# Metabolite differences in liver macrophages of beta-thalassemic Hbbth3/+ mice versus wild-type mice (negative-ion LC-MS)

Hbbth3/+ mice carry a heterozygous deletion of the beta-major and beta-minor globin genes and model beta-thalassemia intermedia, with anemia, ineffective erythropoiesis and increased clearance of damaged red cells by macrophages. Liver macrophages from adult female Hbbth3/+ mice were compared with those from wild-type C57BL/6 mice of the same background. Polar metabolites and free fatty acids were measured by reversed-phase LC-MS in negative-ion mode.

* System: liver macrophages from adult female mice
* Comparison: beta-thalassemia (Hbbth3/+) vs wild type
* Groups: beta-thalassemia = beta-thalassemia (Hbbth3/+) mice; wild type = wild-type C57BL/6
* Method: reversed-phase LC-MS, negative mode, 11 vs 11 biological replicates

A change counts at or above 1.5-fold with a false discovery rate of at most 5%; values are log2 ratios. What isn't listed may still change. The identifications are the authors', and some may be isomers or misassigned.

Of 63 compounds tested, 4 were higher and 3 lower in “beta-thalassemia” than in “wild type”.

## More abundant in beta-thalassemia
Compound,Log2 ratio
2-Oxoglutaric acid,+4.3
5-Oxoproline,+1.4
Malic acid,+0.6
Ornithine,+0.6

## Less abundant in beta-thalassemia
Compound,Log2 ratio
Dihydrofolic acid,-1.9
Octanoic acid,-1.4
Pyrophosphate,-0.6

The TCA-cycle intermediates 2-oxoglutarate and malate are higher in thalassemic macrophages, as are 5-oxoproline, an intermediate of the glutathione cycle, and ornithine. 2-Oxoglutarate gives a very weak signal in wild-type cells, so its large fold change is imprecise. A couple of wild-type animals resemble the thalassemic ones, so the separation between groups is not complete.